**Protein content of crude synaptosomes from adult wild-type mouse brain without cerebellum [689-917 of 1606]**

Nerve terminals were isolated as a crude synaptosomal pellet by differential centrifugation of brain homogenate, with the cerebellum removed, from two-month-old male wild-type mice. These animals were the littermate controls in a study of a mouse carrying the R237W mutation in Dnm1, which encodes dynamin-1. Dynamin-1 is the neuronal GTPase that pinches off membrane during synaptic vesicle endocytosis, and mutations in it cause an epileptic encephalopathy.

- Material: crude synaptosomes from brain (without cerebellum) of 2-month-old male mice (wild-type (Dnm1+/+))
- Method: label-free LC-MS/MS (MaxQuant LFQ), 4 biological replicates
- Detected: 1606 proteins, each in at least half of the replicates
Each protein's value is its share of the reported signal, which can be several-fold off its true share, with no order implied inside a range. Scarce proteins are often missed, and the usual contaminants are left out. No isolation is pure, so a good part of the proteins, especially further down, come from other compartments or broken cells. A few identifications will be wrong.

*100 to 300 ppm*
- Acsf2 (Medium-chain acyl-CoA ligase ACSF2, mitochondrial) [known location: mitochondrion]
- Akr1b1 (Aldo-keto reductase family 1 member B1) [known location: cytoplasm]
- Cdk5 (Cyclin-dependent kinase 5) [known location: nucleus and cytoplasm]
- Clybl (Citramalyl-CoA lyase, mitochondrial) [known location: mitochondrion]
- Coro2b (Coronin-2B) [known location: cytoplasm and cytoskeleton]
- Dusp3 (Dual specificity protein phosphatase 3) [known location: nucleus and cytoplasm]
- Kcnj10 (ATP-sensitive inward rectifier potassium channel 10) [known location: membrane and basolateral cell membrane]
- Me2 (NAD-dependent malic enzyme, mitochondrial) [known location: mitochondrion]
- Mtx2 (Metaxin-2) [known location: mitochondrion]
- Ogt (UDP-N-acetylglucosamine--peptide N-acetylglucosaminyltransferase 110 kDa subunit) [known location: cytoplasm and nucleus]
- Omg (Oligodendrocyte-myelin glycoprotein) [known location: cell membrane]
- Tsfm (Elongation factor Ts, mitochondrial) [known location: mitochondrion]

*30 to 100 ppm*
- Aars1 (Alanine--tRNA ligase, cytoplasmic) [known location: cytoplasm and nucleus]
- Abhd12 (Lysophosphatidylserine lipase ABHD12) [known location: endoplasmic reticulum and mitochondrion]
- Abi2 (Abl interactor 2) [known location: cell projection and lamellipodium]
- Ablim1 (Actin-binding LIM protein 1) [known location: cytoplasm and cytoskeleton]
- Ablim2 (Actin-binding LIM protein 2) [known location: cytoplasm]
- Abr (Active breakpoint cluster region-related protein) [known location: cell projection and dendritic spine]
- Acaa1a/Acaa1b (3-ketoacyl-CoA thiolase A, peroxisomal) [known location: peroxisome]
- Acat2 (Acetyl-CoA acetyltransferase, cytosolic) [known location: cytoplasm and cytosol]
- Acot2 (Acyl-coenzyme A thioesterase 2, mitochondrial) [known location: mitochondrion]
- Acsl1 (Long-chain-fatty-acid--CoA ligase 1) [known location: mitochondrion and peroxisome]
- Actr1a (Alpha-centractin) [known location: cytoplasm and cytoskeleton]
- Actr3b (Actin-related protein 3B) [known location: cytoplasm and cytoskeleton]
- Adam22 (Disintegrin and metalloproteinase domain-containing protein 22) [known location: cell membrane and cell projection]
- Adcy5 (Adenylate cyclase type 5) [known location: cell membrane and cell projection]
- Ahcyl2 (Putative adenosylhomocysteinase 3) [known location: cytoplasm and microsome]
- Akap5 (A-kinase anchor protein 5) [known location: postsynaptic recycling endosome membrane and cell projection]
- Akr7a2 (Aflatoxin B1 aldehyde reductase member 2) [known location: mitochondrion and Golgi]
- Aldh18a1 (Delta-1-pyrroline-5-carboxylate synthase) [known location: mitochondrion]
- Aldh1a1/Aldh1a7 (Aldehyde dehydrogenase 1A1) [known location: cytoplasm and cytosol]
- Aldh9a1 (4-trimethylaminobutyraldehyde dehydrogenase) [known location: cytoplasm and cytosol]
- Arl8b (ADP-ribosylation factor-like protein 8B) [known location: late endosome membrane and lysosome]
- Armc1 (Armadillo repeat-containing protein 1) [known location: cytoplasm and mitochondrion]
- Armc10 (Armadillo repeat-containing protein 10) [known location: endoplasmic reticulum and mitochondrion]
- Arpc5 (Actin-related protein 2/3 complex subunit 5) [known location: cytoplasm and cytoskeleton]
- Atcay (Caytaxin) [known location: cell projection and axon]
- Atic (Bifunctional purine biosynthesis protein ATIC) [known location: cytoplasm and cytosol]
- Atl1 (Atlastin-1) [known location: endoplasmic reticulum and Golgi]
- Atp1b3 (Sodium/potassium-transporting ATPase subunit beta-3) [known location: apical cell membrane and basolateral cell membrane]
- Atp5mj (ATP synthase F(0) complex subunit j, mitochondrial) [known location: mitochondrion]
- Bpnt1 (3'(2'),5'-bisphosphate nucleotidase 1)
- Brsk1 (Serine/threonine-protein kinase BRSK1) [known location: cytoplasm and nucleus]
- Bsg (Basigin) [known location: cell membrane and photoreceptor inner segment]
- Cacnb4 (Voltage-dependent L-type calcium channel subunit beta-4)
- Cd200 (OX-2 membrane glycoprotein) [known location: cell membrane]
- Cd47 (Leukocyte surface antigen CD47) [known location: cell membrane]
- Cd81 (CD81 antigen) [known location: cell membrane and basolateral cell membrane]
- Cds2 (Phosphatidate cytidylyltransferase 2) [known location: endoplasmic reticulum]
- Cdv3 (Protein CDV3) [known location: cytoplasm]
- Cit (Citron Rho-interacting kinase) [known location: cytoplasm]
- Cndp2 (Cytosolic non-specific dipeptidase) [known location: cytoplasm]
- Coro1b (Coronin-1B) [known location: cytoplasm and cytoskeleton]
- Cotl1 (Coactosin-like protein) [known location: cytoplasm and cytoskeleton]
- Cpne6 (Copine-6) [known location: cytoplasm and cell membrane]
- Crk (Adapter molecule crk) [known location: cytoplasm and cell membrane]
- Cryab (Alpha-crystallin B chain) [known location: cytoplasm and cytosol]
- Dbi (Acyl-CoA-binding protein) [known location: endoplasmic reticulum and Golgi]
- Dbt (Lipoamide acyltransferase component of branched-chain alpha-keto acid dehydrogenase complex, mitochondrial) [known location: mitochondrion]
- Dctn2 (Dynactin subunit 2) [known location: cytoplasm and cytoskeleton]
- Decr1 (2,4-dienoyl-CoA reductase [(3E)-enoyl-CoA-producing], mitochondrial) [known location: mitochondrion]
- Dlgap3 (Disks large-associated protein 3) [known location: cell membrane and postsynaptic density]
- Dnaja3 (DnaJ homolog subfamily A member 3, mitochondrial) [known location: mitochondrion and cytoplasm]
- Dnpep (Aspartyl aminopeptidase) [known location: cytoplasm]
- Dync1li1 (Cytoplasmic dynein 1 light intermediate chain 1) [known location: cytoplasm and chromosome]
- Eci1 (Enoyl-CoA delta isomerase 1, mitochondrial) [known location: mitochondrion]
- Eif4h (Eukaryotic translation initiation factor 4H) [known location: cytoplasm and perinuclear region]
- Eif5a/Eif5a2 (Eukaryotic translation initiation factor 5A-1) [known location: cytoplasm and nucleus]
- Epn1 (Epsin-1) [known location: cytoplasm and cell membrane]
- Fabp7 (Fatty acid-binding protein, brain) [known location: cytoplasm]
- Fahd1 (Oxaloacetate tautomerase FAHD1, mitochondrial) [known location: mitochondrion and cytoplasm]
- Fam162a (Protein FAM162A) [known location: mitochondrion]
- Fam171a2 (Protein FAM171A2) [known location: membrane]
- Farp1 (FERM, ARHGEF and pleckstrin domain-containing protein 1) [known location: cell membrane and synapse]
- Gabra1 (Gamma-aminobutyric acid receptor subunit alpha-1) [known location: postsynaptic cell membrane and cell membrane]
- Gap43 (Neuromodulin) [known location: cell membrane and cell projection]
- Gcdh (Glutaryl-CoA dehydrogenase, mitochondrial) [known location: mitochondrion]
- Gfap (Glial fibrillary acidic protein) [known location: cytoplasm]
- Gk (Glycerol kinase) [known location: mitochondrion and nucleus]
- Glo1 (Lactoylglutathione lyase)
- Gna13 (Guanine nucleotide-binding protein subunit alpha-13) [known location: membrane and melanosome]
- Gnb5 (Guanine nucleotide-binding protein subunit beta-5) [known location: membrane]
- Gng3 (Guanine nucleotide-binding protein G(I)/G(S)/G(O) subunit gamma-3) [known location: cell membrane]
- Gpd1 (Glycerol-3-phosphate dehydrogenase [NAD(+)], cytoplasmic) [known location: cytoplasm]
- Grb2 (Growth factor receptor-bound protein 2) [known location: nucleus and cytoplasm]
- Grhpr (Glyoxylate reductase/hydroxypyruvate reductase)
- Gria1 (Glutamate receptor 1) [known location: cell membrane and endoplasmic reticulum]
- Grin2a (Glutamate receptor ionotropic, NMDA 2A) [known location: cell projection and dendritic spine]
- Gsn (Gelsolin) [known location: cytoplasm and cytoskeleton]
- Gsta4 (Glutathione S-transferase A4) [known location: cytoplasm]
- Gstm5 (Glutathione S-transferase Mu 5) [known location: cytoplasm]
- H1-2 (Histone H1.2) [known location: nucleus and chromosome]
- Hacd3 (Very-long-chain (3R)-3-hydroxyacyl-CoA dehydratase 3) [known location: endoplasmic reticulum]
- Hibch (3-hydroxyisobutyryl-CoA hydrolase, mitochondrial) [known location: mitochondrion]
- Hmgcl (Hydroxymethylglutaryl-CoA lyase, mitochondrial) [known location: mitochondrion and peroxisome]
- Hsd17b4 (Peroxisomal multifunctional enzyme type 2) [known location: peroxisome]
- Hsdl1 (Inactive hydroxysteroid dehydrogenase-like protein 1) [known location: mitochondrion]
- Htra2 (Serine protease HTRA2, mitochondrial) [known location: mitochondrion]
- Hycc2 (Hyccin 2) [known location: cytoplasm and cytosol]
- Hyou1 (Hypoxia up-regulated protein 1) [known location: endoplasmic reticulum]
- Itpr1 (Inositol 1,4,5-trisphosphate-gated calcium channel ITPR1) [known location: endoplasmic reticulum and cytoplasmic vesicle]
- KCNA2 (Potassium voltage-gated channel subfamily A member 2) [known location: cell membrane and membrane]
- Kctd12 (BTB/POZ domain-containing protein KCTD12) [known location: presynaptic cell membrane and postsynaptic cell membrane]
- Kctd16 (BTB/POZ domain-containing protein KCTD16) [known location: presynaptic cell membrane and postsynaptic cell membrane]
- Kif21a (Kinesin-like protein KIF21A) [known location: cytoplasm and cytoskeleton]
- Lactb (Serine beta-lactamase-like protein LACTB, mitochondrial) [known location: mitochondrion]
- Lancl2 (LanC-like protein 2) [known location: nucleus and cytoplasm]
- Lin7c (Protein lin-7 homolog C) [known location: cell membrane and basolateral cell membrane]
- Lrp1 (Prolow-density lipoprotein receptor-related protein 1) [known location: cell membrane and membrane]
- Macf1 (Microtubule-actin cross-linking factor 1, isoforms 1/2/3/4) [known location: cytoplasm and cytoskeleton]
- Madd (MAP kinase-activating death domain protein) [known location: cell membrane and cytoplasm]
- Map1lc3a (Microtubule-associated protein 1 light chain 3 alpha) [known location: endomembrane system and cytoplasmic vesicle]
- Map1lc3b (Microtubule-associated protein 1 light chain 3 beta) [known location: cytoplasmic vesicle and autophagosome membrane]
- Map2k4 (Dual specificity mitogen-activated protein kinase kinase 4) [known location: cytoplasm and nucleus]
- Mapk10/Mapk9/Mapk8 (Mitogen-activated protein kinase 10) [known location: cytoplasm and membrane]
- Mapk3 (Mitogen-activated protein kinase 3) [known location: cytoplasm and nucleus]
- Marcks (Myristoylated alanine-rich C-kinase substrate) [known location: cell membrane and cytoplasm]
- Mecr (Enoyl-[acyl-carrier-protein] reductase, mitochondrial) [known location: mitochondrion]
- Mgll (Monoglyceride lipase) [known location: cytoplasm and cytosol]
- Micos13 (MICOS complex subunit MIC13) [known location: mitochondrion]
- Mink1 (Misshapen-like kinase 1) [known location: cytoplasm and postsynaptic density]
- Mmut (Methylmalonyl-CoA mutase, mitochondrial) [known location: mitochondrion and cytoplasm]
- Mobp (Myelin-associated oligodendrocyte basic protein) [known location: cytoplasm and perinuclear region]
- Mtfr1l (Mitochondrial fission regulator 1-like) [known location: mitochondrion]
- Mtx1 (Metaxin-1) [known location: mitochondrion]
- Myh9 (Myosin-9) [known location: cytoplasm and cytoskeleton]
- Myo18a (Unconventional myosin-XVIIIa) [known location: Golgi and cytoplasm]
- Nadk2 (NAD kinase 2, mitochondrial) [known location: mitochondrion]
- Naxe (NAD(P)H-hydrate epimerase) [known location: mitochondrion and secreted]
- Ndrg4 (Protein NDRG4) [known location: cytoplasm and cytosol]
- Ndufa11 (NADH dehydrogenase [ubiquinone] 1 alpha subcomplex subunit 11) [known location: mitochondrion]
- Ndufaf2 (NADH dehydrogenase [ubiquinone] 1 alpha subcomplex assembly factor 2) [known location: mitochondrion]
- Ndufs8 (NADH dehydrogenase [ubiquinone] iron-sulfur protein 8, mitochondrial) [known location: mitochondrion]
- Nptx1 (Neuronal pentraxin-1) [known location: secreted and cytoplasmic vesicle]
- Ociad1 (OCIA domain-containing protein 1) [known location: endosome]
- Olfm1 (Noelin) [known location: secreted and synapse]
- Pacs1 (Phosphofurin acidic cluster sorting protein 1) [known location: Golgi]
- Pals2 (Protein PALS2) [known location: membrane]
- Pcbp1 (Poly(rC)-binding protein 1) [known location: nucleus and cytoplasm]
- Pck2 (Phosphoenolpyruvate carboxykinase [GTP], mitochondrial) [known location: mitochondrion]
- Pdcd6ip (Programmed cell death 6-interacting protein) [known location: cytoplasm and cytosol]
- Pde1b (Dual specificity calcium/calmodulin-dependent 3',5'-cyclic nucleotide phosphodiesterase 1B) [known location: cytoplasm and cytosol]
- Pdia6 (Protein disulfide-isomerase A6) [known location: endoplasmic reticulum and cell membrane]
- Pdp1 ([Pyruvate dehydrogenase [acetyl-transferring]]-phosphatase 1, mitochondrial) [known location: mitochondrion]
- Pgm2l1 (Glucose 1,6-bisphosphate synthase) [known location: cytoplasm and cytosol]
- Pgrmc1 (Membrane-associated progesterone receptor component 1) [known location: microsome membrane and endoplasmic reticulum]
- Phactr1 (Phosphatase and actin regulator 1) [known location: cytoplasm and synapse]
- Pi4ka (Phosphatidylinositol 4-kinase alpha) [known location: cytoplasm and cell membrane]
- Pip4k2b (Phosphatidylinositol 5-phosphate 4-kinase type-2 beta) [known location: endoplasmic reticulum and cell membrane]
- Pitrm1 (Presequence protease, mitochondrial) [known location: mitochondrion]
- Pld3 (5'-3' exonuclease PLD3) [known location: endoplasmic reticulum and lysosome]
- Plpp3 (Phospholipid phosphatase 3) [known location: cell membrane and basolateral cell membrane]
- Plppr4 (Phospholipid phosphatase-related protein type 4) [known location: postsynaptic density membrane]
- Pmpca (Mitochondrial-processing peptidase subunit alpha) [known location: mitochondrion]
- Ppa2 (Inorganic pyrophosphatase 2, mitochondrial) [known location: mitochondrion]
- Ppib (Peptidyl-prolyl cis-trans isomerase B) [known location: endoplasmic reticulum and melanosome]
- Ppif (Peptidyl-prolyl cis-trans isomerase F, mitochondrial) [known location: mitochondrion]
- Ppm1h (Protein phosphatase 1H) [known location: nucleus and cytoplasm]
- Ppp2r2a (Serine/threonine-protein phosphatase 2A 55 kDa regulatory subunit B alpha isoform)
- Ppp2r5e (Serine/threonine-protein phosphatase 2A 56 kDa regulatory subunit epsilon isoform) [known location: cytoplasm]
- Prkacb (cAMP-dependent protein kinase catalytic subunit beta) [known location: cytoplasm and cell membrane]
- Prkar1a (cAMP-dependent protein kinase type I-alpha regulatory subunit) [known location: cell membrane]
- Prkar2a (cAMP-dependent protein kinase type II-alpha regulatory subunit) [known location: cytoplasm and cell membrane]
- Prnp (Major prion protein) [known location: cell membrane and Golgi]
- Prxl2a (Peroxiredoxin-like 2A) [known location: cytoplasm and secreted]
- Prxl2b (Prostamide/prostaglandin F synthase) [known location: cytoplasm and cytosol]
- Psma5 (Proteasome subunit alpha type-5) [known location: cytoplasm and nucleus]
- Psma6 (Proteasome subunit alpha type-6) [known location: cytoplasm and nucleus]
- Psmb1 (Proteasome subunit beta type-1) [known location: cytoplasm and nucleus]
- Psmd11 (26S proteasome non-ATPase regulatory subunit 11)
- Ptges2 (Prostaglandin E synthase 2) [known location: Golgi and nucleus]
- Purb (Transcriptional regulator protein Pur-beta) [known location: nucleus]
- Pycr2 (Pyrroline-5-carboxylate reductase 2) [known location: cytoplasm and mitochondrion]
- Rab5b (Ras-related protein Rab-5B) [known location: cell membrane and early endosome membrane]
- Rab6b (Ras-related protein Rab-6B) [known location: Golgi and endoplasmic reticulum]
- Rap2b (Ras-related protein Rap-2b) [known location: recycling endosome membrane]
- Rapgef4 (Rap guanine nucleotide exchange factor 4) [known location: cytoplasm and membrane]
- Rasal1 (RasGAP-activating-like protein 1)
- Rdh14 (Retinol dehydrogenase 14)
- Rgs7 (Regulator of G-protein signaling 7) [known location: cytoplasm and cytosol]
- Rida (2-iminobutanoate/2-iminopropanoate deaminase) [known location: cytoplasm and nucleus]
- Rimbp2 (RIMS-binding protein 2) [known location: cell membrane and synapse]
- Rock2 (Rho-associated protein kinase 2) [known location: cytoplasm and cell membrane]
- Rpl18 (Large ribosomal subunit protein eL18) [known location: cytoplasm and cytosol]
- Rpl6 (Large ribosomal subunit protein eL6) [known location: cytoplasm and cytosol]
- Rpn2 (Dolichyl-diphosphooligosaccharide--protein glycosyltransferase subunit 2) [known location: endoplasmic reticulum]
- Rras2 (Ras-related protein R-Ras2) [known location: cell membrane and Golgi]
- Sars1 (Serine--tRNA ligase, cytoplasmic) [known location: cytoplasm and nucleus]
- Sbf1 (Myotubularin-related protein 5) [known location: cytoplasm and perinuclear region]
- Scamp3 (Secretory carrier-associated membrane protein 3) [known location: membrane]
- Sccpdh (Saccharopine dehydrogenase-like oxidoreductase)
- Scn2b (Sodium channel regulatory subunit beta-2) [known location: cell membrane and cell projection]
- Scp2 (Sterol carrier protein 2) [known location: cytoplasm and peroxisome]
- Sdr39u1 (Epimerase family protein SDR39U1)
- Sec22b (Vesicle-trafficking protein SEC22b) [known location: endoplasmic reticulum and Golgi]
- Septin4 (Septin-4) [known location: cytoplasm and cell projection]
- Sh3gl1 (Endophilin-A2) [known location: cytoplasm and early endosome membrane]
- Slc17a6 (Vesicular glutamate transporter 2) [known location: cytoplasmic vesicle and secretory vesicle]
- Slc25a18 (Mitochondrial glutamate carrier 2) [known location: mitochondrion]
- Slc25a46 (Mitochondrial outer membrane protein SLC25A46) [known location: mitochondrion]
- Slc4a10 (Sodium-driven chloride bicarbonate exchanger) [known location: basolateral cell membrane and apical cell membrane]
- Slc8a1 (Sodium/calcium exchanger 1) [known location: cell membrane]
- Slirp (SRA stem-loop-interacting RNA-binding protein, mitochondrial) [known location: mitochondrion and nucleus]
- Snap47 (Synaptosomal-associated protein 47) [known location: endomembrane system and cytoplasm]
- Snx2 (Sorting nexin-2) [known location: early endosome membrane and cell projection]
- Spr (Sepiapterin reductase) [known location: cytoplasm]
- Src (Proto-oncogene tyrosine-protein kinase Src) [known location: cell membrane and mitochondrion]
- Ssbp1 (Single-stranded DNA-binding protein, mitochondrial) [known location: mitochondrion]
- St13 (Hsc70-interacting protein) [known location: cytoplasm]
- Stx12 (Syntaxin-12) [known location: endosome membrane and Golgi]
- Syn3 (Synapsin-3) [known location: cytoplasmic vesicle and secretory vesicle]
- Taldo1 (Transaldolase) [known location: nucleus and cytoplasm]
- Timm44 (Mitochondrial import inner membrane translocase subunit TIM44) [known location: mitochondrion]
- Timm50 (Mitochondrial import inner membrane translocase subunit TIM50) [known location: mitochondrion]
- Tom1l2 (TOM1-like protein 2)
- Tomm40 (Mitochondrial import receptor subunit TOM40 homolog) [known location: mitochondrion]
- Tppp3 (Tubulin polymerization-promoting protein family member 3) [known location: cytoplasm and cytoskeleton]
- Tprg1l (Tumor protein p63-regulated gene 1-like protein) [known location: cytoplasmic vesicle and secretory vesicle]
- Twf2 (Twinfilin-2) [known location: cytoplasm and cytoskeleton]
- Txnrd2 (Thioredoxin reductase 2, mitochondrial) [known location: mitochondrion]
- Ube2v2 (Ubiquitin-conjugating enzyme E2 variant 2)
- Ubxn6 (UBX domain-containing protein 6) [known location: cytoplasm and cytosol]
- Ugp2 (UTP--glucose-1-phosphate uridylyltransferase) [known location: cytoplasm]
- Unc13a (Protein unc-13 homolog A) [known location: cytoplasm and cell membrane]
- Usp14 (Ubiquitin carboxyl-terminal hydrolase 14) [known location: cytoplasm and cell membrane]
- Vamp1 (Vesicle-associated membrane protein 1) [known location: cytoplasmic vesicle and secretory vesicle]
- Vps26b (Vacuolar protein sorting-associated protein 26B) [known location: cytoplasm and membrane]
- Vps29 (Vacuolar protein sorting-associated protein 29) [known location: cytoplasm and membrane]
- Wdr37 (WD repeat-containing protein 37) [known location: cytoplasm and nucleus]